## Gallus gallus DCTN5 (Uncharacterized protein)

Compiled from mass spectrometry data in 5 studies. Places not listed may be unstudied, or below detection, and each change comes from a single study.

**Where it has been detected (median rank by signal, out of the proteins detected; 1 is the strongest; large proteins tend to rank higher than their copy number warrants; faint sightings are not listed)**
- brain	no. 1500 of 6300 (1 study)
- liver	no. 2400 of 5300 (1 study)
- midbrain	no. 2700 of 5800 (1 study)
- chondrogenic micromass culture	no. 3600 of 5900 (1 study)

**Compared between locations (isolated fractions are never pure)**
- migrasomes (trypsin) vs cell body — Gallus gallus embryo cells — 1.4× lower (n=2)